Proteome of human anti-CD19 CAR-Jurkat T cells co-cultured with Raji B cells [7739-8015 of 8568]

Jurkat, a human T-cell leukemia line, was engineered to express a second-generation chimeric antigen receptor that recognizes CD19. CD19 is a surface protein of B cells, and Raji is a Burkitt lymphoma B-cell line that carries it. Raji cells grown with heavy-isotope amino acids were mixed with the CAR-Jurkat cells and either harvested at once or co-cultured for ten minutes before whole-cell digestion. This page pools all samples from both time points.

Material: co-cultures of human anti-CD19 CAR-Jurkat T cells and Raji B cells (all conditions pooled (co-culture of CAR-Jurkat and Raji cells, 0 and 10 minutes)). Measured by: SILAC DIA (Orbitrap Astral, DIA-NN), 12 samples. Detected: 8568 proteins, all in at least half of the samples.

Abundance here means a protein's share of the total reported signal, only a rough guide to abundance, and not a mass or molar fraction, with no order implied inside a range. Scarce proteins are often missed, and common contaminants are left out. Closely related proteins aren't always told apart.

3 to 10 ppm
  ABHD18 Protein ABHD18
  ABTB3 Ankyrin repeat- and BTB/POZ domain-containing protein 3
  ADAM7 Disintegrin and metalloproteinase domain-containing protein 7
  ADCK2 Uncharacterized aarF domain-containing protein kinase 2
  ADGRA3 Adhesion G protein-coupled receptor A3
  AGO4 Protein argonaute-4
  AGPAT2 1-acyl-sn-glycerol-3-phosphate acyltransferase beta
  AKT3 RAC-gamma serine/threonine-protein kinase
  ALS2 Alsin
  AMACR Alpha-methylacyl-CoA racemase
  AMD1 S-adenosylmethionine decarboxylase proenzyme
  AMMECR1L AMMECR1-like protein
  ANKRD24 Ankyrin repeat domain-containing protein 24
  ANKRD35 Ankyrin repeat domain-containing protein 35
  ANO10 Anoctamin-10
  ANTXR1 Anthrax toxin receptor 1
  APBA3 Amyloid-beta A4 precursor protein-binding family A member 3
  ASB7 Ankyrin repeat and SOCS box protein 7
  ASPHD2 Aspartate beta-hydroxylase domain-containing protein 2
  ASTN1 Astrotactin-1
  ATG14 Beclin 1-associated autophagy-related key regulator
  ATXN1L Ataxin-1-like
  BBS1 BBSome complex member BBS1
  BCL9L B-cell CLL/lymphoma 9-like protein
  BICC1 Protein bicaudal C homolog 1
  BRSK2 Serine/threonine-protein kinase BRSK2
  BSCL2 Seipin
  BTBD10 BTB/POZ domain-containing protein 10
  C1orf198 Uncharacterized protein C1orf198
  C1orf43 Protein C1orf43
  C2CD2L Phospholipid transfer protein C2CD2L
  C8orf76 Uncharacterized protein C8orf76
  CACNB3 Voltage-dependent L-type calcium channel subunit beta-3
  CCDC152 Coiled-coil domain-containing protein 152
  CCDC171 Coiled-coil domain-containing protein 171
  CCNDBP1 Cyclin-D1-binding protein 1
  CD69 Early activation antigen CD69
  CDC25A M-phase inducer phosphatase 1
  CDKN3 Cyclin-dependent kinase inhibitor 3
  CEP68 Centrosomal protein of 68 kDa
  CFAP97 Cilia- and flagella-associated protein 97
  CHSY1 Chondroitin sulfate synthase 1
  CLCN6 H(+)/Cl(-) exchange transporter 6
  CLU Clusterin
  CNNM2 Metal transporter CNNM2
  CNPY4 Protein canopy homolog 4
  COP1 E3 ubiquitin-protein ligase COP1
  CPNE2 Copine-2
  CRELD1 Protein disulfide isomerase CRELD1
  CSGALNACT2 Chondroitin sulfate N-acetylgalactosaminyltransferase 2
  CXADR Coxsackievirus and adenovirus receptor
  CYP4V2 Cytochrome P450 4V2
  DBF4 Protein DBF4 homolog A
  DCLRE1B 5' exonuclease Apollo
  DENND1B DENN domain-containing protein 1B
  DGCR6 Protein DGCR6
  DHX58 ATP-dependent RNA helicase DHX58
  DMWD Dystrophia myotonica WD repeat-containing protein
  DNAAF1 Dynein axonemal assembly factor 1
  DPF1 Zinc finger protein neuro-d4
  DUS4L tRNA-dihydrouridine(20a/20b) synthase [NAD(P)+]-like
  EEIG2 EEIG family member 2
  ENTPD4 Ectonucleoside triphosphate diphosphohydrolase 4
  ENTPD5 Nucleoside diphosphate phosphatase ENTPD5
  ENTPD6 Ectonucleoside triphosphate diphosphohydrolase 6
  EOLA1/EOLA2 Protein EOLA1
  EPC1 Enhancer of polycomb homolog 1
  EPG5 Ectopic P granules protein 5 homolog
  ERN1 Serine/threonine-protein kinase/endoribonuclease IRE1
  EXTL3 Exostosin-like 3
  FA2H Fatty acid 2-hydroxylase
  FABP6 Gastrotropin
  FAM110C Protein FAM110C
  FAM185A Protein FAM185A
  FBXL2 F-box/LRR-repeat protein 2
  FKRP Ribitol 5-phosphate transferase FKRP
  FNIP1 Folliculin-interacting protein 1
  FOXO1 Forkhead box protein O1
  FUNDC1 FUN14 domain-containing protein 1
  FZR1 Fizzy-related protein homolog
  GALNS N-acetylgalactosamine-6-sulfatase
  GALNT10 Polypeptide N-acetylgalactosaminyltransferase 10
  GPR108 Protein GPR108
  GPSM1 G-protein-signaling modulator 1
  GTSF1 Gametocyte-specific factor 1
  HACD1 Very-long-chain (3R)-3-hydroxyacyl-CoA dehydratase 1
  HSPA12B Heat shock 70 kDa protein 12B
  HTD2 Hydroxyacyl-thioester dehydratase type 2, mitochondrial
  ICA1 Islet cell autoantigen 1
  IFT172 Intraflagellar transport protein 172 homolog
  ING2 Inhibitor of growth protein 2
  IRF9 Interferon regulatory factor 9
  ITFG1 T-cell immunomodulatory protein
  ITGAV Integrin alpha-V
  ITM2C Integral membrane protein 2C
  JOSD1 Josephin-1
  KANK4 KN motif and ankyrin repeat domain-containing protein 4
  KANSL1L KAT8 regulatory NSL complex subunit 1-like protein
  KAT6B Histone acetyltransferase KAT6B
  KCNA3 Potassium voltage-gated channel subfamily A member 3
  KCT2 Keratinocyte-associated transmembrane protein 2
  KIT Mast/stem cell growth factor receptor Kit
  KLHL14 Kelch-like protein 14
  KMT2E Inactive histone-lysine N-methyltransferase 2E
  KMT5B Histone-lysine N-methyltransferase KMT5B
  KMT5C Histone-lysine N-methyltransferase KMT5C
  KPNA5 Importin subunit alpha-6
  KRBA1 Protein KRBA1
  LACC1 Purine nucleoside phosphorylase LACC1
  LAMB1 Laminin subunit beta-1
  LAMC1 Laminin subunit gamma-1
  LHFPL2 LHFPL tetraspan subfamily member 2 protein
  LIME1 Lck-interacting transmembrane adapter 1
  LMNA Prelamin-A/C
  LOXHD1 Lipoxygenase homology domain-containing protein 1
  LRRC8E Volume-regulated anion channel subunit LRRC8E
  LY9 T-lymphocyte surface antigen Ly-9
  LYRM1 LYR motif-containing protein 1
  MAF1 Repressor of RNA polymerase III transcription MAF1 homolog
  MAP4K3 Mitogen-activated protein kinase kinase kinase kinase 3
  MARCHF1 E3 ubiquitin-protein ligase MARCHF1
  MDM2 E3 ubiquitin-protein ligase Mdm2
  MED28 Mediator of RNA polymerase II transcription subunit 28
  MEGF9 Multiple epidermal growth factor-like domains protein 9
  MET Hepatocyte growth factor receptor
  METAP1D Methionine aminopeptidase 1D, mitochondrial
  METTL25 Probable methyltransferase-like protein 25
  MFNG Beta-1,3-N-acetylglucosaminyltransferase manic fringe
  MFSD10 Major facilitator superfamily domain-containing protein 10
  MKRN3 E3 ubiquitin-protein ligase makorin-3
  MLLT6 Protein AF-17
  MLX Max-like protein X
  MNX1 Motor neuron and pancreas homeobox protein 1
  MTCL1 Microtubule cross-linking factor 1
  MTF1 Metal regulatory transcription factor 1
  MYNN Myoneurin
  MYO7A Unconventional myosin-VIIa
  NCALD Neurocalcin-delta
  NDFIP1 NEDD4 family-interacting protein 1
  NID2 Nidogen-2
  NKD2 Protein naked cuticle homolog 2
  NKX3-1 Homeobox protein Nkx-3.1
  NRROS Transforming growth factor beta activator LRRC33
  NRXN3 Neurexin-3
  NXT1 NTF2-related export protein 1
  ORAI1 Calcium release-activated calcium channel protein 1
  P2RY8 S-geranylgeranyl-glutathione receptor P2RY8
  PACS2 Phosphofurin acidic cluster sorting protein 2
  PAGR1 PAXIP1-associated glutamate-rich protein 1
  PALM Paralemmin-1
  PCGF1 Polycomb group RING finger protein 1
  PCGF2 Polycomb group RING finger protein 2
  PCTP Phosphatidylcholine transfer protein
  PEX2 Peroxisome biogenesis factor 2
  PEX26 Peroxisome assembly protein 26
  PHF11 PHD finger protein 11
  PICK1 PRKCA-binding protein
  PIGH Phosphatidylinositol N-acetylglucosaminyltransferase subunit H
  PLCB4 1-phosphatidylinositol 4,5-bisphosphate phosphodiesterase beta-4
  PLEKHA3 Pleckstrin homology domain-containing family A member 3
  PLEKHG2 Pleckstrin homology domain-containing family G member 2
  PLXNB3 Plexin-B3
  PMFBP1 Polyamine-modulated factor 1-binding protein 1
  PORCN Protein-serine O-palmitoleoyltransferase porcupine
  POTEKP Putative beta-actin-like protein 3
  PPM1M Protein phosphatase 1M
  PPP1R13B Apoptosis-stimulating of p53 protein 1
  PPP1R13L RelA-associated inhibitor
  PPP1R15B Protein phosphatase 1 regulatory subunit 15B
  PPP2R3C Serine/threonine-protein phosphatase 2A regulatory subunit B'' subunit gamma
  PPRC1 Peroxisome proliferator-activated receptor gamma coactivator-related protein 1
  PRELID1 PRELI domain-containing protein 1, mitochondrial
  PTPN18 Tyrosine-protein phosphatase non-receptor type 18
  PTPRJ Receptor-type tyrosine-protein phosphatase eta
  PTS 6-pyruvoyl tetrahydrobiopterin synthase
  PVALB Parvalbumin alpha
  PYHIN1 Pyrin and HIN domain-containing protein 1
  RAB9B Ras-related protein Rab-9B
  RASSF4 Ras association domain-containing protein 4
  RBMS2 RNA-binding motif, single-stranded-interacting protein 2
  RCBTB1 RCC1 and BTB domain-containing protein 1
  RFESD Rieske domain-containing protein
  RFLNA Refilin-A
  RLBP1 Retinaldehyde-binding protein 1
  RNF130 E3 ubiquitin-protein ligase RNF130
  RNF216 E3 ubiquitin-protein ligase RNF216
  RNF8 E3 ubiquitin-protein ligase RNF8
  RPUSD1 RNA pseudouridylate synthase domain-containing protein 1
  RWDD3 RWD domain-containing protein 3
  SAP30L Histone deacetylase complex subunit SAP30L
  SDCCAG8 Serologically defined colon cancer antigen 8
  SERAC1 Protein SERAC1
  SERINC3 Serine incorporator 3
  SETD1B Histone-lysine N-methyltransferase SETD1B
  SFMBT1 Scm-like with four MBT domains protein 1
  SH2D3C SH2 domain-containing protein 3C
  SIAH2 E3 ubiquitin-protein ligase SIAH2
  SIRPG Signal-regulatory protein gamma
  SLC11A2 Natural resistance-associated macrophage protein 2
  SLC12A6 Solute carrier family 12 member 6
  SLC25A26 Mitochondrial S-adenosylmethionine carrier protein
  SLC25A38 Mitochondrial glycine transporter
  SLC26A2 Sulfate transporter
  SLC35B3 Adenosine 3'-phospho 5'-phosphosulfate transporter 2
  SLC37A4 Glucose-6-phosphate exchanger SLC37A4
  SLC67A1 Solute carrier family 67 member A1
  SLX4IP Protein SLX4IP
  SMPD2 Sphingomyelin phosphodiesterase 2
  SNX19 Sorting nexin-19
  SNX25 Sorting nexin-25
  SNX32 Sorting nexin-32
  SPARC SPARC
  SPATS2L SPATS2-like protein
  SPMAP2 Sperm microtubule associated protein 2
  SREK1IP1 Protein SREK1IP1
  STARD4 StAR-related lipid transfer protein 4
  SUMF1 Formylglycine-generating enzyme
  TAF13 Transcription initiation factor TFIID subunit 13
  TAF1A TATA box-binding protein-associated factor RNA polymerase I subunit A
  TAGAP T-cell activation Rho GTPase-activating protein
  TANGO2 Transport and Golgi organization protein 2 homolog
  TBC1D14 TBC1 domain family member 14
  TBC1D20 TBC1 domain family member 20
  TBC1D8 TBC1 domain family member 8
  TEPSIN AP-4 complex accessory subunit Tepsin
  TET2 Methylcytosine dioxygenase TET2
  TFAP2C Transcription factor AP-2 gamma
  TIGD2 Tigger transposable element-derived protein 2
  TLE4 Transducin-like enhancer protein 4
  TLR10 Toll-like receptor 10
  TMC6 Transmembrane channel-like protein 6
  TMCC1 Transmembrane and coiled-coil domains protein 1
  TMEM129 E3 ubiquitin-protein ligase TM129
  TMEM168 Transmembrane protein 168
  TMEM186 Transmembrane protein 186
  TMEM63B Mechanosensitive cation channel TMEM63B
  TMEM9B Transmembrane protein 9B
  TNFAIP8L2 Tumor necrosis factor alpha-induced protein 8-like protein 2
  TNFRSF13B Tumor necrosis factor receptor superfamily member 13B
  TNFRSF8 Tumor necrosis factor receptor superfamily member 8
  TP53INP2 Tumor protein p53-inducible nuclear protein 2
  TPK1 Thiamine pyrophosphokinase 1
  TRAIP E3 ubiquitin-protein ligase TRAIP
  TRIM36 E3 ubiquitin-protein ligase TRIM36
  TROAP Tastin
  TXNDC16 Thioredoxin domain-containing protein 16
  UBN2 Ubinuclein-2
  UBTD2 Ubiquitin domain-containing protein 2
  ULK4 Serine/threonine-protein kinase ULK4
  UQCC4 Ubiquinol-cytochrome c reductase complex assembly factor 4
  UXS1 UDP-glucuronic acid decarboxylase 1
  VAMP2 Vesicle-associated membrane protein 2
  VGLL4 Transcription cofactor vestigial-like protein 4
  VWA5A von Willebrand factor A domain-containing protein 5A
  WDR53 WD repeat-containing protein 53
  WIPF2 WAS/WASL-interacting protein family member 2
  WWP1 NEDD4-like E3 ubiquitin-protein ligase WWP1
  XYLT2 Xylosyltransferase 2
  ZDHHC5 Palmitoyltransferase ZDHHC5
  ZFPM1 Zinc finger protein ZFPM1
  ZKSCAN4 Zinc finger protein with KRAB and SCAN domains 4
  ZMAT5 Zinc finger matrin-type protein 5
  ZNF101 Zinc finger protein 101
  ZNF121 Zinc finger protein 121
  ZNF141 Zinc finger protein 141
  ZNF444 Zinc finger protein 444
  ZNF521 Zinc finger protein 521
  ZNF564 Zinc finger protein 564
  ZNF587 Zinc finger protein 587
  ZNF652 Zinc finger protein 652
  ZNF689 Zinc finger protein 689
  ZNF746 Zinc finger protein 746
  ZNF747 Zinc finger protein 747
  ZNF865 Zinc finger protein 865
  ZNG1F/ZNG1C/ZNG1E Zinc-regulated GTPase metalloprotein activator 1F
  ZRSR2 U2 small nuclear ribonucleoprotein auxiliary factor 35 kDa subunit-related protein 2
  ZSCAN26 Zinc finger and SCAN domain-containing protein 26